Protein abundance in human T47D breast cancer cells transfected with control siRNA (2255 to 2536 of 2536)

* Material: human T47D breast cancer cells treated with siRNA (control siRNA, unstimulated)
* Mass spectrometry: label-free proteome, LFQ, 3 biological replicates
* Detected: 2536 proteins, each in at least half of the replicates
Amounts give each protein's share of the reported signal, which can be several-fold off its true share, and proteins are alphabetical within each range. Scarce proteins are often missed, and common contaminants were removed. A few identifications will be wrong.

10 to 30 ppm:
* AACS – Acetoacetyl-CoA synthetase [Q86V21]
* AARSD1 – Alanyl-tRNA editing protein Aarsd1 [Q9BTE6]
* ABHD12 – Lysophosphatidylserine lipase ABHD12 [Q8N2K0]
* ABI1 – Abl interactor 1 [Q8IZP0]
* ACOT1/ACOT2 – Acyl-coenzyme A thioesterase 1 [Q86TX2]
* AFAP1 – Actin filament-associated protein 1 [Q8N556]
* AFG2A – ATPase family gene 2 protein homolog A [Q8NB90]
* AFG2B – ATPase family gene 2 protein homolog B [Q9BVQ7]
* AGTRAP – Type-1 angiotensin II receptor-associated protein [Q6RW13]
* AIDA – Axin interactor, dorsalization-associated protein [Q96BJ3]
* ALAD – Delta-aminolevulinic acid dehydratase [P13716]
* ANKZF1 – tRNA endonuclease ANKZF1 [Q9H8Y5]
* ANXA4 – Annexin A4 [P09525]
* AP1S1 – AP-1 complex subunit sigma-1A [P61966]
* AP2A2 – AP-2 complex subunit alpha-2 [O94973]
* ASCC3 – Activating signal cointegrator 1 complex subunit 3 [Q8N3C0]
* ATG4B – Cysteine protease ATG4B [Q9Y4P1]
* ATXN2 – Ataxin-2 [Q99700]
* BCAS2 – Pre-mRNA-splicing factor SPF27 [O75934]
* BICD2 – Protein bicaudal D homolog 2 [Q8TD16]
* BOD1L1 – Biorientation of chromosomes in cell division protein 1-like 1 [Q8NFC6]
* BYSL – Bystin [Q13895]
* C2orf49 – Ashwin [Q9BVC5]
* CAP2 – Adenylyl cyclase-associated protein 2 [P40123]
* CCDC25 – Coiled-coil domain-containing protein 25 [Q86WR0]
* CCNK – Cyclin-K [O75909]
* CFAP20 – Cilia- and flagella-associated protein 20 [Q9Y6A4]
* CHCHD4 – Mitochondrial intermembrane space import and assembly protein 40 [Q8N4Q1]
* CNOT9 – CCR4-NOT transcription complex subunit 9 [Q92600]
* COBL – Protein cordon-bleu [O75128]
* COQ9 – Ubiquinone biosynthesis protein COQ9, mitochondrial [O75208]
* COX15 – Heme A synthase COX15 [Q7KZN9]
* CRAT – Carnitine O-acetyltransferase [P43155]
* CRYZL1 – Quinone oxidoreductase-like protein 1 [O95825]
* CSTF2T – Cleavage stimulation factor subunit 2 tau variant [Q9H0L4]
* CTSC – Dipeptidyl peptidase 1 [P53634]
* CWF19L1 – CWF19-like protein 1 [Q69YN2]
* DENND4C – DENN domain-containing protein 4C [Q5VZ89]
* DHCR24 – Delta(24)-sterol reductase [Q15392]
* DHFR – Dihydrofolate reductase [P00374]
* DHRS4 – Dehydrogenase/reductase SDR family member 4 [Q9BTZ2]
* DIDO1 – Death-inducer obliterator 1 [Q9BTC0]
* DNAJC13 – DnaJ homolog subfamily C member 13 [O75165]
* DRG2 – Developmentally-regulated GTP-binding protein 2 [P55039]
* DUS3L – tRNA-dihydrouridine(47) synthase [NAD(P)(+)]-like [Q96G46]
* DUSP9 – Dual specificity protein phosphatase 9 [Q99956]
* DVL2 – Segment polarity protein dishevelled homolog DVL-2 [O14641]
* EEFSEC – Selenocysteine-specific elongation factor [P57772]
* EIPR1 – EARP and GARP complex-interacting protein 1 [Q53HC9]
* EPCAM – Epithelial cell adhesion molecule [P16422]
* EXOC1 – Exocyst complex component 1 [Q9NV70]
* EXOSC2 – Exosome complex component RRP4 [Q13868]
* FABP3 – Fatty acid-binding protein, heart [P05413]
* FAM114A2 – Protein FAM114A2 [Q9NRY5]
* FANCI – Fanconi anemia group I protein [Q9NVI1]
* FHL2 – Four and a half LIM domains protein 2 [Q14192]
* FIP1L1 – Pre-mRNA 3'-end-processing factor FIP1 [Q6UN15]
* FLOT1 – Flotillin-1 [O75955]
* FNBP1L – Formin-binding protein 1-like [Q5T0N5]
* GADD45GIP1 – Large ribosomal subunit protein mL64 [Q8TAE8]
* GALM – Galactose mutarotase [Q96C23]
* GHITM – Growth hormone-inducible transmembrane protein [Q9H3K2]
* GOLT1B – Vesicle transport protein GOT1B [Q9Y3E0]
* H1-1 – Histone H1.1 [Q02539]
* HDHD2 – Haloacid dehalogenase-like hydrolase domain-containing protein 2 [Q9H0R4]
* HEBP2 – Heme-binding protein 2 [Q9Y5Z4]
* HELLS – Lymphoid-specific helicase [Q9NRZ9]
* HIKESHI – Protein Hikeshi [Q53FT3]
* HS2ST1 – Heparan sulfate 2-O-sulfotransferase 1 [Q7LGA3]
* HTT – Huntingtin [P42858]
* IAH1 – Isoamyl acetate-hydrolyzing esterase 1 homolog [Q2TAA2]
* IGF2BP2 – Insulin-like growth factor 2 mRNA-binding protein 2 [Q9Y6M1]
* IKBKG – NF-kappa-B essential modulator [Q9Y6K9]
* KDM3B – Lysine-specific demethylase 3B [Q7LBC6]
* KIF2C – Kinesin-like protein KIF2C [Q99661]
* KPNA1 – Importin subunit alpha-5 [P52294]
* L2HGDH – L-2-hydroxyglutarate dehydrogenase, mitochondrial [Q9H9P8]
* LAMA5 – Laminin subunit alpha-5 [O15230]
* LANCL2 – LanC-like protein 2 [Q9NS86]
* LBR – Delta(14)-sterol reductase LBR [Q14739]
* LLGL2 – LLGL scribble cell polarity complex component 2 [Q6P1M3]
* LRRC57 – Leucine-rich repeat-containing protein 57 [Q8N9N7]
* LZTFL1 – Leucine zipper transcription factor-like protein 1 [Q9NQ48]
* MAP1LC3B/MAP1LC3B2/MAP1LC3A – Microtubule-associated protein 1 light chain 3 beta [Q9GZQ8]
* METTL13 – eEF1A lysine and N-terminal methyltransferase [Q8N6R0]
* MICU1 – Calcium uptake protein 1, mitochondrial [Q9BPX6]
* MOB4 – MOB-like protein phocein [Q9Y3A3]
* MORF4L1 – Mortality factor 4-like protein 1 [Q9UBU8]
* MPRIP – Myosin phosphatase Rho-interacting protein [Q6WCQ1]
* MRPL2 – Large ribosomal subunit protein uL2m [Q5T653]
* MRPL21 – Large ribosomal subunit protein bL21m [Q7Z2W9]
* MRPL22 – Large ribosomal subunit protein uL22m [Q9NWU5]
* MRPS18A – Large ribosomal subunit protein mL66 [Q9NVS2]
* MRPS2 – Small ribosomal subunit protein uS2m [Q9Y399]
* MTARC2 – Mitochondrial amidoxime reducing component 2 [Q969Z3]
* MYADM – Myeloid-associated differentiation marker [Q96S97]
* NAF1 – H/ACA ribonucleoprotein complex non-core subunit NAF1 [Q96HR8]
* NBN – Nibrin [O60934]
* NDUFAF3 – NADH dehydrogenase [ubiquinone] 1 alpha subcomplex assembly factor 3 [Q9BU61]
* NLN – Neurolysin, mitochondrial [Q9BYT8]
* NUP85 – Nuclear pore complex protein Nup85 [Q9BW27]
* OCIAD2 – OCIA domain-containing protein 2 [Q56VL3]
* OTULIN – Ubiquitin thioesterase otulin [Q96BN8]
* P3H1 – Prolyl 3-hydroxylase 1 [Q32P28]
* PATL1 – Protein PAT1 homolog 1 [Q86TB9]
* PBXIP1 – Pre-B-cell leukemia transcription factor-interacting protein 1 [Q96AQ6]
* PCID2 – PCI domain-containing protein 2 [Q5JVF3]
* PCLAF – PCNA-associated factor [Q15004]
* PCM1 – Pericentriolar material 1 protein [Q15154]
* PDCL3 – Phosducin-like protein 3 [Q9H2J4]
* PDE6D – Retinal rod rhodopsin-sensitive cGMP 3',5'-cyclic phosphodiesterase subunit delta [O43924]
* PHAX – Phosphorylated adapter RNA export protein [Q9H814]
* PLRG1 – Pleiotropic regulator 1 [O43660]
* PNPLA6 – Patatin-like phospholipase domain-containing protein 6 [Q8IY17]
* POGLUT3 – Protein O-glucosyltransferase 3 [Q7Z4H8]
* PPP1R10 – Serine/threonine-protein phosphatase 1 regulatory subunit 10 [Q96QC0]
* PRP4K – Serine/threonine-protein kinase PRP4 homolog [Q13523]
* PTPN12 – Tyrosine-protein phosphatase non-receptor type 12 [Q05209]
* RAB11FIP1 – Rab11 family-interacting protein 1 [Q6WKZ4]
* RBM17 – Splicing factor 45 [Q96I25]
* RBM33 – RNA-binding protein 33 [Q96EV2]
* RFC3 – Replication factor C subunit 3 [P40938]
* RIC8A – Chaperone Ric-8A [Q9NPQ8]
* RNASEH2A – Ribonuclease H2 subunit A [O75792]
* RP2 – Protein XRP2 [O75695]
* RRAS – Ras-related protein R-Ras [P10301]
* RRAS2 – Ras-related protein R-Ras2 [P62070]
* RWDD4 – RWD domain-containing protein 4 [Q6NW29]
* SH3GLB1 – Endophilin-B1 [Q9Y371]
* SHC1 – SHC-transforming protein 1 [P29353]
* SLC2A14/SLC2A3 – Solute carrier family 2, facilitated glucose transporter member 14 [Q8TDB8]
* SLC4A1AP – Kanadaptin [Q9BWU0]
* SMOC1 – SPARC-related modular calcium-binding protein 1 [Q9H4F8]
* SOWAHC – Ankyrin repeat domain-containing protein SOWAHC [Q53LP3]
* SPART – Spartin [Q8N0X7]
* SPTLC1 – Serine palmitoyltransferase 1 [O15269]
* SRSF5 – Serine/arginine-rich splicing factor 5 [Q13243]
* STAT5B – Signal transducer and activator of transcription 5B [P51692]
* STK38 – Serine/threonine-protein kinase 38 [Q15208]
* STOM – Stomatin [P27105]
* STX5 – Syntaxin-5 [Q13190]
* SUPT5H – Transcription elongation factor SPT5 [O00267]
* TAB1 – TGF-beta-activated kinase 1 and MAP3K7-binding protein 1 [Q15750]
* TACC2 – Transforming acidic coiled-coil-containing protein 2 [O95359]
* TACC3 – Transforming acidic coiled-coil-containing protein 3 [Q9Y6A5]
* TAPBP – Tapasin [O15533]
* TEX10 – Testis-expressed protein 10 [Q9NXF1]
* TFIP11 – Tuftelin-interacting protein 11 [Q9UBB9]
* THUMPD3 – tRNA (guanine(6)-N(2))-methyltransferase THUMP3 [Q9BV44]
* TJP2 – Tight junction protein 2 [Q9UDY2]
* TKT [A0A0B4J1R6]
* TMED5 – Transmembrane emp24 domain-containing protein 5 [Q9Y3A6]
* TMEM209 – Transmembrane protein 209 [Q96SK2]
* TMEM245 – Transmembrane protein 245 [Q9H330]
* TOM1 – Target of Myb1 membrane trafficking protein [O60784]
* TRAPPC2B/TRAPPC2 – Trafficking protein particle complex subunit 2B [P0DI82]
* TRAPPC3 – Trafficking protein particle complex subunit 3 [O43617]
* UBE2C – Ubiquitin-conjugating enzyme E2 C [O00762]
* UBE2R2 – Ubiquitin-conjugating enzyme E2 R2 [Q712K3]
* UBE4A – Ubiquitin conjugation factor E4 A [Q14139]
* UBE4B – Ubiquitin conjugation factor E4 B [O95155]
* UBR7 – Putative E3 ubiquitin-protein ligase UBR7 [Q8N806]
* UCHL5 – Ubiquitin carboxyl-terminal hydrolase isozyme L5 [Q9Y5K5]
* UEVLD – Ubiquitin-conjugating enzyme E2 variant 3 [Q8IX04]
* UFSP2 – Ufm1-specific protease 2 [Q9NUQ7]
* UQCR10 – Cytochrome b-c1 complex subunit 9 [Q9UDW1]
* USP48 – Ubiquitin carboxyl-terminal hydrolase 48 [Q86UV5]
* VPS25 – Vacuolar protein-sorting-associated protein 25 [Q9BRG1]
* WBP2 – WW domain-binding protein 2 [Q969T9]
* WDR12 – Ribosome biogenesis protein WDR12 [Q9GZL7]
* WDR26 – WD repeat-containing protein 26 [Q9H7D7]
* WDR3 – WD repeat-containing protein 3 [Q9UNX4]
* WDR48 – WD repeat-containing protein 48 [Q8TAF3]
* WNK1 – Serine/threonine-protein kinase WNK1 [Q9H4A3]
* YME1L1 – ATP-dependent zinc metalloprotease YME1L1 [Q96TA2]
* ZFR – Zinc finger RNA-binding protein [Q96KR1]

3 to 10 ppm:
* ABCC1 – Multidrug resistance-associated protein 1 [P33527]
* ABCD1 – ATP-binding cassette sub-family D member 1 [P33897]
* ABHD11 – sn-1-specific diacylglycerol lipase ABHD11 [Q8NFV4]
* ACTR10 – Actin-related protein 10 [Q9NZ32]
* ADPGK – ADP-dependent glucokinase [Q9BRR6]
* AFDN – Afadin [P55196]
* ANXA7 – Annexin A7 [P20073]
* AP3S1 – AP-3 complex subunit sigma-1 [Q92572]
* ARAF – Serine/threonine-protein kinase A-Raf [P10398]
* ARFGAP3 – ADP-ribosylation factor GTPase-activating protein 3 [Q9NP61]
* ATL2 – Atlastin-2 [Q8NHH9]
* ATP6AP2 – Renin receptor [O75787]
* BAG5 – BAG family molecular chaperone regulator 5 [Q9UL15]
* BIRC6 – Dual E2 ubiquitin-conjugating enzyme/E3 ubiquitin-protein ligase BIRC6 [Q9NR09]
* BRK1 – Protein BRICK1 [Q8WUW1]
* BUD23 – 18S rRNA (guanine-N(7))-methyltransferase [O43709]
* CCN1 – CCN family member 1 [O00622]
* CDC42EP1 – Cdc42 effector protein 1 [Q00587]
* CHAC2 – Glutathione-specific gamma-glutamylcyclotransferase 2 [Q8WUX2]
* CHLSN – Protein cholesin [Q9BRJ6]
* CLUH – Clustered mitochondria protein homolog [O75153]
* COA7 – Cytochrome c oxidase assembly factor 7 [Q96BR5]
* DAGLB – Diacylglycerol lipase-beta [Q8NCG7]
* DAXX – Death domain-associated protein 6 [Q9UER7]
* DDX24 – ATP-dependent RNA helicase DDX24 [Q9GZR7]
* DECR2 – Peroxisomal 2,4-dienoyl-CoA reductase [(3E)-enoyl-CoA-producing] [Q9NUI1]
* DHX8 – ATP-dependent RNA helicase DHX8 [Q14562]
* DIS3L2 – DIS3-like exonuclease 2 [Q8IYB7]
* DTD1 – D-aminoacyl-tRNA deacylase 1 [Q8TEA8]
* EXOSC9 – Exosome complex component RRP45 [Q06265]
* FAM32A – Protein FAM32A [Q9Y421]
* FOCAD – Focadhesin [Q5VW36]
* GAK – Cyclin-G-associated kinase [O14976]
* GATAD2A – Transcriptional repressor p66-alpha [Q86YP4]
* GEMIN4 – Gem-associated protein 4 [P57678]
* GGA1 – ADP-ribosylation factor-binding protein GGA1 [Q9UJY5]
* GINS1 – DNA replication complex GINS protein PSF1 [Q14691]
* GLTP – Glycolipid transfer protein [Q9NZD2]
* HMCES – Abasic site processing protein HMCES [Q96FZ2]
* HPSE – Heparanase [Q9Y251]
* IK – Protein Red [Q13123]
* IRF2BPL – Probable E3 ubiquitin-protein ligase IRF2BPL [Q9H1B7]
* IRS2 – Insulin receptor substrate 2 [Q9Y4H2]
* KAT7 – Histone acetyltransferase KAT7 [O95251]
* KIF13B – Kinesin-like protein KIF13B [Q9NQT8]
* LCLAT1 – Lysocardiolipin acyltransferase 1 [Q6UWP7]
* LIPA – Lysosomal acid lipase/cholesteryl ester hydrolase [P38571]
* LMAN2L – VIP36-like protein [Q9H0V9]
* LNPEP – Leucyl-cystinyl aminopeptidase [Q9UIQ6]
* MAD2L1 – Mitotic spindle assembly checkpoint protein MAD2A [Q13257]
* MAIP1 – m-AAA protease-interacting protein 1, mitochondrial [Q8WWC4]
* MCTP2 – Multiple C2 and transmembrane domain-containing protein 2 [Q6DN12]
* MLKL – Mixed lineage kinase domain-like protein [Q8NB16]
* MLST8 – Target of rapamycin complex subunit LST8 [Q9BVC4]
* MRPL55 – Large ribosomal subunit protein mL55 [Q7Z7F7]
* MRPS15 – Small ribosomal subunit protein uS15m [P82914]
* MTIF2 – Translation initiation factor IF-2, mitochondrial [P46199]
* MTR – Methionine synthase [Q99707]
* NDUFB6 – NADH dehydrogenase [ubiquinone] 1 beta subcomplex subunit 6 [O95139]
* NIFK – MKI67 FHA domain-interacting nucleolar phosphoprotein [Q9BYG3]
* NME3 – Nucleoside diphosphate kinase 3 [Q13232]
* NMRAL1 – NmrA-like family domain-containing protein 1 [Q9HBL8]
* NR3C1 – Glucocorticoid receptor [P04150]
* NUDT16 – U8 snoRNA-decapping enzyme [Q96DE0]
* ODR4 – Protein odr-4 homolog [Q5SWX8]
* PACS1 – Phosphofurin acidic cluster sorting protein 1 [Q6VY07]
* PLCD3 – 1-phosphatidylinositol 4,5-bisphosphate phosphodiesterase delta-3 [Q8N3E9]
* PLCL2 – Inactive phospholipase C-like protein 2 [Q9UPR0]
* POGLUT2 – Protein O-glucosyltransferase 2 [Q6UW63]
* PPIP5K2 – Inositol hexakisphosphate and diphosphoinositol-pentakisphosphate kinase 2 [O43314]
* PPP4R2 – Serine/threonine-protein phosphatase 4 regulatory subunit 2 [Q9NY27]
* PREB – Guanine nucleotide-exchange factor SEC12 [Q9HCU5]
* PSMB9 – Proteasome subunit beta type-9 [P28065]
* PSMG4 – Proteasome assembly chaperone 4 [Q5JS54]
* PTP4A2 – Protein tyrosine phosphatase type IVA 2 [Q12974]
* RAB11FIP5 – Rab11 family-interacting protein 5 [Q9BXF6]
* RABEPK – Rab9 effector protein with kelch motifs [Q7Z6M1]
* RHOT1 – Mitochondrial Rho GTPase 1 [Q8IXI2]
* RO60 – RNA-binding protein RO60 [P10155]
* RRP1B – Ribosomal RNA processing protein 1 homolog B [Q14684]
* RUFY1 – RUN and FYVE domain-containing protein 1 [Q96T51]
* RXRB/RXRA/RXRG – Retinoic acid receptor RXR-beta [P28702]
* SAMD9 – Sterile alpha motif domain-containing protein 9 [Q5K651]
* SMN1 – Survival motor neuron protein [Q16637]
* SRSF10 – Serine/arginine-rich splicing factor 10 [O75494]
* STAT6 – Signal transducer and activator of transcription 6 [P42226]
* STAU2 – Double-stranded RNA-binding protein Staufen homolog 2 [Q9NUL3]
* STRN3 – Striatin-3 [Q13033]
* SUZ12 – Polycomb protein SUZ12 [Q15022]
* TAX1BP3 – Tax1-binding protein 3 [O14907]
* TBCC – Tubulin-specific chaperone C [Q15814]
* THOC5 – THO complex subunit 5 [Q13769]
* TIPRL – TIP41-like protein [O75663]
* TMA16 – Translation machinery-associated protein 16 [Q96EY4]
* TRAPPC12 – Trafficking protein particle complex subunit 12 [Q8WVT3]
* TRAPPC8 – Trafficking protein particle complex subunit 8 [Q9Y2L5]
* UBAC1 – Ubiquitin-associated domain-containing protein 1 [Q9BSL1]
* UBL7 – Ubiquitin-like protein 7 [Q96S82]
* UBR5 – E3 ubiquitin-protein ligase UBR5 [O95071]
* UQCC1 – Ubiquinol-cytochrome c reductase complex assembly factor 1 [Q9NVA1]
* VPS51 – Vacuolar protein sorting-associated protein 51 homolog [Q9UID3]
* VPS53 – Vacuolar protein sorting-associated protein 53 homolog [Q5VIR6]
* WDR33 – pre-mRNA 3' end processing protein WDR33 [Q9C0J8]
* XAB2 – Pre-mRNA-splicing factor SYF1 [Q9HCS7]
* YBEY – Endoribonuclease YbeY [P58557]
* YY1 – Transcriptional repressor protein YY1 [P25490]